orf19.11043 – Mitochondrial 37S ribosomal protein MRPS35, Candida albicans

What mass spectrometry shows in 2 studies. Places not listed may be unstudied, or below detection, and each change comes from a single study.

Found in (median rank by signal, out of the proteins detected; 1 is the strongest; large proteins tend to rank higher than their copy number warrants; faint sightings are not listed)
  cultured cells [rank 730 of 3300 (1 study)]
  bone marrow-derived macrophages (Mus musculus with Candida albicans) [rank 3300 of 9300 (1 study)]

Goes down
  Candida albicans SC5314 cells; Lee medium vs YNB minimal medium: 2.4× (n=4)